**Sec5, Exocyst complex component 2 in Drosophila melanogaster**

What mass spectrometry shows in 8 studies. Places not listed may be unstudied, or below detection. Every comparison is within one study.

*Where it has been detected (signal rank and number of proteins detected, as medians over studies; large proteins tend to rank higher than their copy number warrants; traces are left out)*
• S2R+ cells — #1800 of 4200 (1 study)
• preblastoderm embryo extract — #1500 of 2500 (1 study)
• larva — #2600 of 5000 (1 study)
• prepupa — #3200 of 6900 (1 study)
• head — #3000 of 5800 (2 studies, 2700 to 3400)
• whole body — #3000 of 5100 (2 studies, 1500 to 4400)
• testis — #3600 of 5700 (1 study)

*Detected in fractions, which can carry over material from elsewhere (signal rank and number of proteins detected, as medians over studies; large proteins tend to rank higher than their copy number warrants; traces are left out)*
• S2 cells, lipid droplets — #1100 of 4100 (1 study)